**ACT1, Actin-1, Zea mays**

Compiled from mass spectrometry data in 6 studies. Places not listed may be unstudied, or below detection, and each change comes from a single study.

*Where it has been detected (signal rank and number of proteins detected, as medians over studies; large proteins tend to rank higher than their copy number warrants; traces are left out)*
root (Zea mays with Herbaspirillum seropedicae); rank 350 of 1000 (1 study)
root; rank 680 of 2200 (3 studies, 390 to 2500)
callus; rank 640 of 1400 (1 study)
leaf; rank 860 of 1400 (2 studies, 680 to 1000)

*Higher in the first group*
callus induced from immature embryo (one month) vs immature embryo, in callus induced in culture from immature zygotic embryos of maize Tuxpeño VS-535 vs immature zygotic embryos of maize Tuxpeño VS-535: 1.9x (n=3)
callus induced from mature embryo (one month) vs mature embryo, in callus induced in culture from mature zygotic embryos of maize Tuxpeño VS-535 vs mature zygotic embryos of maize Tuxpeño VS-535: 3.5x (n=3)
low nitrogen (10% N) vs high nitrogen (100% N), in roots of popcorn inbred line P2 (high nitrogen use efficiency) at V6 stage: 3.3x (n=3)
low nitrogen (10% N) vs high nitrogen (100% N), in roots of popcorn inbred line L80 (low nitrogen use efficiency) at V6 stage: 5.7x (n=3)